Arabidopsis thaliana At2g44230 – At2g44230/F4I1.4

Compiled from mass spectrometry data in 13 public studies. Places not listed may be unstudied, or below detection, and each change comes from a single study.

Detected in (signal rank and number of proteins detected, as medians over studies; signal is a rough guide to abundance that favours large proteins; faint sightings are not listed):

- leaf epidermis (Arabidopsis thaliana with Fusarium graminearum); #1500 of 3600 (1 study)
- leaf epidermis; #1600 of 3700 (1 study)
- shoot; #2300 of 4800 (2 studies, 2000 to 2600)
- rosette; #2700 of 4600 (2 studies, 2200 to 3100)
- seedling; #3500 of 5400 (3 studies, 3200 to 3500)
- whole plant; #4100 of 7300 (2 studies, 2600 to 5700)

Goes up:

- whole seedlings of Arabidopsis thaliana Col-0 grown 3 days in the dark; 24 h white light vs 0 h (etiolated): 1.6× (n=3)
- whole seedlings of Arabidopsis thaliana Col-0 grown 3 days in the dark; 72 h white light vs 0 h (etiolated): 2.7× (n=3)
- whole seedlings of Arabidopsis thaliana Col-0 grown 3 days in the dark; 96 h white light vs 0 h (etiolated): 3.2× (n=3)

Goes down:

- seedlings of Arabidopsis thaliana Col-0; gun1-101 clpc1 double mutant (20 days) vs wild type (11 days): 6.5× (n=3)
- shoots of 14-day-old Arabidopsis thaliana seedlings grown on MS Gelzan plates; proUBQ10::sfGFP-MfnG (OMY-producing) vs wild type: 1.7× (n=3)

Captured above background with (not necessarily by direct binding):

- streptavidin pull-downs of biotinylated proteins from 4-day-old Arabidopsis thaliana seedlings; PNET1-TurboID pull-down vs wild type: quantified only in PNET1-TurboID (n=2)
- streptavidin pull-downs from 5-day-old Arabidopsis thaliana whole seedlings; TurboID-YFP-LTI6b pull-down vs no-bait background control, in Col-0: quantified only in Col-0 LTI6b bait (n=3)
- streptavidin pull-downs from 5-day-old Arabidopsis thaliana whole seedlings; TurboID-YFP-LTI6b pull-down vs no-bait background control, in cesa3je5: quantified only in je5 LTI6b bait (n=3)
- streptavidin pull-downs from biotin-treated Col-0 seedlings expressing TurboID-YFP-LTI6b vs streptavidin pull-downs from biotin-treated Col-0 seedlings without TurboID construct; TurboID-YFP-LTI6b pull-down vs untagged Col-0 background: quantified only in LTI6b in Col-0 (n=3)
- streptavidin pull-downs from biotin-treated rhm1-1 mutant seedlings expressing TurboID-YFP-LTI6b vs streptavidin pull-downs from biotin-treated rhm1-1 mutant seedlings without TurboID construct; TurboID-YFP-LTI6b pull-down vs untagged rhm1-1 background: quantified only in LTI6b in rhm1-1 (n=3)